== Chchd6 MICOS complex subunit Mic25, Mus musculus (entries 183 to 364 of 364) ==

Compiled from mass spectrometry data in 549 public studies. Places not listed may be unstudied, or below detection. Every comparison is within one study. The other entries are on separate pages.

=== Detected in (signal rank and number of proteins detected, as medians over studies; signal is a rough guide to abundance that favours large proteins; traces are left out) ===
• embryonic fibroblasts  rank 3600 of 6800 (12 studies, middle half 2400 to 3700)
• diaphragm  rank 3400 of 6100 (1 study)
• anterior presomitic mesoderm  rank 3800 of 7500 (1 study)
• soleus muscle  rank 3100 of 5100 (2 studies, 2900 to 3300)
• immortalized macrophages  rank 3100 of 4900 (1 study)
• gastric epithelial cells  rank 2900 of 4400 (1 study)
• bone marrow monocytes  rank 2800 of 4100 (1 study)
• proximal colon  rank 3400 of 5900 (1 study)
• thymus  rank 3900 of 7900 (2 studies, 3500 to 4300)
• embryonic stem cells  rank 3200 of 5300 (14 studies, middle half 2300 to 3700)
• skeletal muscle  rank 3600 of 6500 (3 studies, 3000 to 5400)
• cortical astrocytes  rank 3600 of 6500 (1 study)
• preMegE bone marrow progenitors  rank 2900 of 4200 (1 study)
• embryo head  rank 3900 of 7400 (1 study)
• gonadal adipose tissue  rank 3700 of 6400 (1 study)
• MutuDC cells  rank 3700 of 6400 (1 study)
• stomach  rank 4100 of 7700 (3 studies, 3000 to 4900)
• liver  rank 3700 of 6200 (26 studies, middle half 3000 to 4300)
• Th2 cells  rank 4000 of 7200 (2 studies, 3800 to 4100)
• pelvis  rank 3700 of 6100 (1 study)
• peritoneal exudate cells  rank 3300 of 4700 (1 study)
• intestinal epithelial cells  rank 4100 of 7300 (1 study)
• E0771 cells  rank 3800 of 6000 (1 study)
• distal colon  rank 3800 of 6000 (1 study)
• CD8+ T cells  rank 4200 of 7100 (7 studies, 1900 to 4900)
• cytotoxic T cells  rank 4100 of 6800 (3 studies, 3500 to 4600)
• preosteoclasts  rank 3700 of 5600 (1 study)
• forearm bone  rank 4000 of 6400 (1 study)
• bEnd.3 cells  rank 3800 of 5600 (1 study)
• B16-F10 cells  rank 4400 of 7400 (1 study)
• colon  rank 4700 of 8200 (4 studies, 2200 to 5200)
• IMG microglial cells  rank 4500 of 7700 (2 studies, 4300 to 4800)
• ML-1 cells  rank 4400 of 7100 (1 study)
• CGR8 cells  rank 4000 of 6000 (1 study)
• ileum  rank 4100 of 6100 (1 study)
• spleen  rank 4800 of 8200 (6 studies, 2200 to 5000)
• hematopoietic progenitor cells  rank 4400 of 6600 (1 study)
• B cells  rank 4900 of 7500 (1 study)
• small intestine  rank 4700 of 6900 (1 study)
• spinal cord macrophages  rank 5500 of 8400 (1 study)

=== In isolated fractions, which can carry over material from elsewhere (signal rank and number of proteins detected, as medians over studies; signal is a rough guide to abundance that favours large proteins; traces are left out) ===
• prostate dorsolateral lobe, extracellular matrix  rank 120 of 1200 (1 study)
• hippocampus, autophagic vesicles  rank 250 of 1800 (1 study)
• striatum, synaptic mitochondria  rank 190 of 1000 (1 study)
• prefrontal cortex, synaptic membranes  rank 330 of 3100 (1 study)
• brain and spinal cord, myelin  rank 450 of 4400 (1 study)
• striatum, synaptic membranes  rank 390 of 2700 (2 studies, 370 to 410)
• brain, mitochondria  rank 380 of 2400 (3 studies, 320 to 540)
• kidney, integral membranes  rank 340 of 1700 (1 study)
• brown adipocytes, mitochondria  rank 470 of 3200 (1 study)
• heart, mitochondria  rank 320 of 1500 (4 studies, 260 to 440)
• hippocampus, synaptosomes  rank 530 of 4000 (4 studies, 190 to 810)
• brown adipose tissue, mitochondria  rank 310 of 1300 (4 studies, 250 to 700)
• hippocampus, synaptic membranes  rank 480 of 2900 (1 study)
• striatum, synaptosomes  rank 800 of 7800 (1 study)
• kidney, mitochondria  rank 360 of 1600 (1 study)
• synaptosomes  rank 540 of 3000 (1 study)
• GT1-7 cells, mitochondria  rank 580 of 3400 (1 study)
• cerebral cortex, synaptic membranes  rank 330 of 1100 (1 study)
• spleen, integral membranes  rank 470 of 2200 (1 study)
• cerebral cortex, synaptosomes  rank 920 of 8100 (1 study)
• urinary bladder, integral membranes  rank 470 of 1800 (1 study)
• forebrain, integral membranes  rank 480 of 1900 (1 study)
• striatum synaptosomes, synaptosomes  rank 570 of 2500 (1 study)
• kidney, nuclear extract  rank 980 of 7200 (1 study)
• frontal cortex, synaptosomes  rank 670 of 3000 (1 study)
• retina photoreceptor segments, photoreceptor segments  rank 680 of 3000 (1 study)
• cerebellum, synaptic membranes  rank 680 of 3000 (1 study)
• cerebral cortex, synaptoneurosomes  rank 930 of 5500 (2 studies, 410 to 1400)
• hippocampus, FACS-sorted mossy fiber synaptosomes  rank 620 of 2400 (1 study)
• GT1-7 cells, light organelle pellet  rank 760 of 3500 (1 study)
• heart, membranes  rank 920 of 4900 (1 study)
• spinal cord, insoluble fraction  rank 820 of 3800 (1 study)
• gonadal white adipocytes, culture medium  rank 1100 of 6900 (1 study)
• inferior colliculus, synaptosome-enriched P2 fraction  rank 950 of 4700 (1 study)
• brain, synaptoneurosomes  rank 920 of 4300 (1 study)
• stem cells, chromatin  rank 1000 of 4300 (1 study)
• brain, membranes  rank 1000 of 3900 (3 studies, 880 to 1100)
• embryonic stem cells, nucleus  rank 1400 of 6700 (1 study)
• mesothelial cells, membranes  rank 1600 of 6000 (1 study)
• bone marrow, membranes  rank 2200 of 8900 (1 study)

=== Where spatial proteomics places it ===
• mitochondrion  cortical neurons, primary neurons, E14TG2a cells

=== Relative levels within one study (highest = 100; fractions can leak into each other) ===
• brown adipose tissue mitochondria 100, kidney mitochondria 72, heart mitochondria 27, liver mitochondria 3
• podocytes 100, mesangial cells 70, glomerular endothelial cells 32
• brain 100, kidney 56, liver 24
• kidney 100, lung 4, spleen 1
• BV-2 cells 100, microglia 33, cultured microglia 27
• brain 100, kidney 60, liver 21
• brain 100, subcutaneous white adipose tissue 48, gonadal adipose tissue 45, kidney 41, down to lung 11
• dorsal spinal cord 100, dorsal root ganglion 37, sciatic nerve 35, paw skin 12
• fractions of neural stem cells: whole 100, cytosol 45, nucleus 34
• fractions of 4T1 cells: 2800 g pellet 100, blebbisomes 58, motile vesicles 31, large extracellular vesicles 13

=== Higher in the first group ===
• obese vs lean mice, ultracentrifugation-isolated AdEVs — adipocyte-derived extracellular vesicles from epididymal white adipose tissue of male C57BL/6J mice, isolated by ultracentrifugation — 1.7x (n=4)
• LPS + IL-4 stimulation vs naive — primary B cells from mouse lymph nodes, activated in culture — 3.3x (n=3)
• LPS and IL-4 (24 h) vs naive — CD19+ B cells sorted from lymph nodes of adult C57BL/6 mice — 2.3x (n=3)
• anti-CD40 (40 h) vs naive — B cells purified from lymph nodes of adult C57BL/6 mice — 2.8x (n=3)
• anti-CD40 + IL-4 (40 h) vs naive — B cells purified from lymph nodes of adult C57BL/6 mice — 12x (n=3)
• anti-IgM (40 h) vs naive — B cells purified from lymph nodes of adult C57BL/6 mice — 7.9x (n=3)
• anti-IgM + anti-CD40 (40 h) vs naive — B cells purified from lymph nodes of adult C57BL/6 mice — 9.1x (n=3); this study has 2 more such comparisons
• leukemia with heterozygous mutant IL7R vs control pro/pre-B cells — sorted CD45-intermediate B220-intermediate IgM-negative pro- and pre-B cell precursors from bone marrow of mice — 1.6x (n=3)
• 4 weeks vs 1 week of age — brain of C57BL/6J mice — 2x (n=9)
• CD3/CD28 activation for 48 h vs non-stimulated, empty vector — primary CD4+ T cells from mice transduced with an empty vector — 1.7x (n=4)
• CD3/CD28 stimulation for 48 h vs not stimulated, Foxk1 knockout — CD8+ T cells from wild-type mice — 2.1x (n=4)
• Cstb knockout vs wild type — cerebellar synaptosomes of postnatal day 14 mice — 2.4x (n=5)
• CYLD-deficient vs wild-type, day 3 of reprogramming — mouse embryonic fibroblasts and early iPSC colonies during reprogramming with Yamanaka factors — 2.6x (n=3)
• CYLD-deficient vs wild-type, day 4 of reprogramming — mouse embryonic fibroblasts and early iPSC colonies during reprogramming with Yamanaka factors — 2.7x (n=3)
• 72 h of epiblast-like cell induction vs untreated — mouse embryonic stem cells (E14TG2a) differentiated towards epiblast-like cells — 1.9x (n=4)
• muscle-specific Taz knockout vs wild type, both on high-fat control diet — gastrocnemius muscle of adult male mice — 1.5x (n=5)
• Ssbp1 knockout vs control — ultrapure mitochondria isolated from hearts of 11-week-old mice — 1.6x (n=5)
• Ssbp1 knockout vs control — ultrapure mitochondria isolated from hearts of 17-week-old mice — 2x (n=5)
• Polrmt knockout vs control — Percoll-purified mitochondria from hearts of mice — 1.5x (n=9)
• Tfam knockout vs control — Percoll-purified mitochondria from hearts of mice — 2.3x (n=2)
• Mterf4 knockout vs control — Percoll-purified mitochondria from hearts of mice — 2.3x (n=4)
• Lrpprc knockout vs control — Percoll-purified mitochondria from hearts of mice — 2.4x (n=3); this study has 2 more such comparisons
• Barth syndrome model vs wild type, both given solvent — heart tissue of mice — 8.3x (n=3)
• 4 weeks vs 1 week of age — kidney of C57BL/6J mice — 1.8x (n=10)
• DEN-induced tumor vs saline-treated liver — mitochondria isolated from liver of adult C3H/HeJ mice — 1.9x (n=8)
• IMT vs vehicle, both on a high-fat diet — liver tissue of adult male C57BL/6N mice on a high-fat diet — 1.6x (n=3)
• IMT vs vehicle, both on a chow diet — ultrapure mitochondria isolated from liver of adult male C57BL/6N mice on a chow diet — 2.6x (n=3)
• IMT vs vehicle, both on a high-fat diet — ultrapure mitochondria isolated from liver of adult male C57BL/6N mice on a high-fat diet — 2.6x (n=3)
• hepatocyte Tsc1 knockout with RagA GTP vs wild type — livers of adult female mice after 24 h fasting — 1.4x (n=4)
• liver-specific Lonp1 knockout vs wild type — liver of mice — 3.7x (n=3)
• high-fat diet vs low-fat diet — liver of mice — 2.2x (n=5)
• high-fat diet vs normal chow diet — liver of mice — 1.7x (n=8)
• Ndufs4 knockout vs non-targeting control — allograft tumors of mouse melanoma cells grown in C57BL/6 mice — 1.6x (n=4)
• Ube2h conditional knockout (Vav1-Cre) vs wild type — sorted blood reticulocytes of mice — 1.6x (n=3)
• 14-week-old vs 4-week-old females — sciatic nerve of C57BL/6J mice — 1.5x (n=3)
• zygotene vs leptotene spermatocytes — sorted male germ cells from mouse testis — 1.9x (n=3)
• cold (5 °C) vs thermoneutral (30 °C), 3 weeks — subcutaneous white adipose tissue of male C57BL/6J mice — 2.5x (n=5)
• hypoxia vs normoxia, wild type — murine T cells — 1.5x (n=4)

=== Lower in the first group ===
• Myc knockout vs control — splenic follicular B cells from mice, sorted and activated in culture with anti-IgM and IL-4 for 24 h — 1.5x (n=3)
• high-fat diet vs normal chow diet — aorta arch of adult male Ldlr-/- mice — 1.7x (n=5)
• blastocyst vs full-grown oocyte — blastocysts from C57BL/6J female x PWK/PhJ male mice, cultured in vitro from 8-cell embryos vs full-grown oocytes of C57BL/6J female mice — 2.4x (n=2)
• high-fat diet vs normal chow diet — interscapular brown adipose tissue of mice — 1.3x (n=4)
• insulin glargine vs vehicle, in Atm knockout — cerebellum of adult mice — 2.1x (n=3)
• DSS colitis day 80 vs healthy — decellularized extracellular matrix of colon from mice — 1.9x (n=5)
• wild-type C. rodentium-attached cells (6 dpi) vs uninfected — EpCAM+ colonic epithelial cells sorted from distal colon of C57BL/6 mice — 1.3x (n=3)
• Usp30 knockout vs wild type, IL-2 maintained — in vitro activated cytotoxic T lymphocytes from mouse, maintained in IL-2 — 9.5x (n=4)
• Usp30 knockout vs wild type, both restimulated with anti-CD3 for 4.5 h — in vitro activated cytotoxic T lymphocytes from mouse, maintained in IL-2 — 9x (n=4)
• Usp30 knockout vs wild type, both restimulated with anti-CD3 for 4.5 h plus cycloheximide — in vitro activated cytotoxic T lymphocytes from mouse, maintained in IL-2 — 15x (n=4)
• day 3 vs day 0 of reprogramming, wild-type — mouse embryonic fibroblasts and early iPSC colonies during reprogramming with Yamanaka factors — 3.4x (n=3)
• day 3 vs day 0 of reprogramming, CYLD-deficient — mouse embryonic fibroblasts and early iPSC colonies during reprogramming with Yamanaka factors — 1.5x (n=3)
• medium from Atg7 knockout adipocytes vs medium from wild type adipocytes, both on high-fat diet — medium conditioned for 24 h by gonadal white adipose tissue adipocytes from high-fat-diet-fed mice — 2x (n=4)
• unilateral ureteral obstruction vs sham operation — kidney of adult mice — 4.1x (n=5)
• liver-specific Uox knockout vs control — kidney of mice with hepatocyte-specific Uox deletion and control mice — 1.5x (n=6)
• Pkp2 conditional knockout vs control — right ventricle of mice — 1.6x (n=5)
• smooth muscle-specific LRP1 knockout vs wild type — superior mesenteric artery of 14-week-old mice — 2.7x (n=4)
• Mov10l1 conditional knockout vs littermate control — testes of adult mice — 1.5x (n=5)

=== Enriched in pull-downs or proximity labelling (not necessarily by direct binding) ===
• Twinkle-K320E-APEX2 vs empty vector — APEX2 proximity-labelling streptavidin pull-downs from mouse C2C12 myoblasts — quantified only in K320E-APEX2 (n=3)
• FLAG-Eif4a2 isoform 1 pull-down vs empty FLAG vector — anti-FLAG pull-downs from Eif4a2-knockout mouse embryonic stem cells — 4.6x (n=3)

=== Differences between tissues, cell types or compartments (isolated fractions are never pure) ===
• MoVes vs large EVs — extracellular vesicles from mouse 4T1 breast cancer cells — 1.9x higher (n=3)
• brain capillary fraction vs whole brain lysate — Mus musculus — 2.1x lower (n=4)
• isolated brain endothelial cells vs full brain tissue — Mus musculus — 1.9x lower (n=4)
• cerebellum vs hippocampus, males — Mus musculus synaptic membranes — 1.5x lower (n=4)
• dorsal spinal cord vs dorsal root ganglia — Mus musculus — 2.7x higher (n=6)
• BFP-positive vs reporter-negative cells — FACS-sorted cells from mouse embryonic stem cell-derived gastruloids — 1.5x lower (n=3)
• heart vs brown adipose tissue — Mus musculus mitochondria — 3.2x lower (n=5)
• kidney vs liver — Mus musculus mitochondria — 25x higher (n=5)
• kidney vs brain — Mus musculus — 1.8x lower (n=2)
• kidney vs brain — Mus musculus — 1.7x lower (n=2)
• kidney vs liver, ZT4 — Mus musculus nuclear extract — 7.4x higher (n=3)
• kidney vs liver, ZT7 — Mus musculus nuclear extract — 13x higher (n=3)
• kidney vs liver, ZT10 — Mus musculus nuclear extract — 5.8x higher (n=3)
• liver vs brain — Mus musculus — 4.2x lower (n=2)
• liver vs brain — Mus musculus — 4.7x lower (n=2)
• lung vs kidney — Mus musculus — 32x lower (n=3)
• lung vs liver, ZT7 — Mus musculus nuclear extract — 5.3x higher (n=3)
• lung vs liver, ZT10 — Mus musculus nuclear extract — 2.2x higher (n=3)
• mesangial cells vs endothelial cells — Mus musculus — 2.2x higher (n=5)
• nucleus vs whole cell input — mouse neural stem cells — 2.8x lower (n=4)
• pDC vs cDC2 — Mus musculus — 1.6x higher (n=4)
• podocytes vs endothelial cells — Mus musculus — 3.1x higher (n=5)
• outer nuclear layer vs photoreceptor segments, in control mice — Mus musculus — 2.1x lower (n=6)

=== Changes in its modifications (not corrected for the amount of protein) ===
• S119 phosphorylation (Q91VN4): human ULK1 re-expression vs vector control, both starved in HBSS — ULK1/ULK2 double knockout mouse embryonic fibroblasts — 6.6x higher (n=5)
• S13 phosphorylation (Q91VN4): dexamethasone vs untreated, both insulin-stimulated — mouse 3T3-L1 adipocytes differentiated in culture — 2.4x higher (n=4)
• S13 phosphorylation (Q91VN4): TNF vs untreated, both insulin-stimulated — mouse 3T3-L1 adipocytes differentiated in culture — 1.9x higher (n=4)
• S13 phosphorylation (Q91VN4): dexamethasone vs untreated, both unstimulated — mouse 3T3-L1 adipocytes differentiated in culture — 2x higher (n=4)
• S13 phosphorylation (Q91VN4): 32 °C vs 37 °C, both in 350 mOsm/l medium — quiescent primary lung fibroblasts from mice, grown to confluence in culture — 1.5x lower (n=2)
• S164 phosphorylation (Q91VN4): dexamethasone vs untreated, both insulin-stimulated — mouse 3T3-L1 adipocytes differentiated in culture — 2.7x higher (n=4)
• S164 phosphorylation (Q91VN4): dexamethasone vs untreated, both unstimulated — mouse 3T3-L1 adipocytes differentiated in culture — 2.8x higher (n=4)
• S164 phosphorylation (Q91VN4): 32 °C vs 37 °C, both in 350 mOsm/l medium — quiescent primary lung fibroblasts from mice, grown to confluence in culture — 2.9x lower (n=2)
• S33 phosphorylation (Q91VN4): TNF vs untreated, both insulin-stimulated — mouse 3T3-L1 adipocytes differentiated in culture — 2.9x higher (n=4)
• S33 phosphorylation (Q91VN4): TNF vs untreated, both unstimulated — mouse 3T3-L1 adipocytes differentiated in culture — 2.9x higher (n=4)